Title: Arabidopsis thaliana NPSN12 (Novel plant SNARE 12)

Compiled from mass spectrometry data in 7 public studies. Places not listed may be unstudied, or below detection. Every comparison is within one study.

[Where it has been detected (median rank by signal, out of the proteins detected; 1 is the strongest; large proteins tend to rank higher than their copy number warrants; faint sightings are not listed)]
whole plant	rank 3700 of 10000 (1 study)
seedling	rank 3400 of 5400 (2 studies, 2800 to 4000)
seed	rank 5300 of 7800 (1 study)

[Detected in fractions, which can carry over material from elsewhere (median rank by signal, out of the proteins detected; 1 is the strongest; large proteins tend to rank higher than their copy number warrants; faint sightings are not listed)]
cultured cells, clathrin-coated vesicles	rank 510 of 3400 (1 study)

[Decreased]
ciaf1-1 mutant vs wild type Col-0, in leaves of mature rosette of Arabidopsis thaliana: 1.3x (n=2)
96 h white light vs 0 h (etiolated), in whole seedlings of Arabidopsis thaliana Col-0 grown 3 days in the dark: 1.6x (n=3)

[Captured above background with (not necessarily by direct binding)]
CASP1-TurboID vs cytosolic TurboID, in streptavidin pull-downs from roots of Arabidopsis thaliana seedlings fed biotin: quantified only in CASP1-TurboID (n=3)